# PF3D7_1337400 (Zinc finger protein, putative) in Plasmodium falciparum

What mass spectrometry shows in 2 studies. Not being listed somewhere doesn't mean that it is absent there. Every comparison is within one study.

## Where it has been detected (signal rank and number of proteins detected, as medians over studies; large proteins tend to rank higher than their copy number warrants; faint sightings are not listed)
gametocytes  #1700 of 4300 (1 study)
cultured cells  #2600 of 3900 (2 studies, 2500 to 2700)

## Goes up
GID2 knockout vs wild type — Plasmodium falciparum parasites in cultured human red blood cells, whole cell lysate — 1.5-fold (n=5)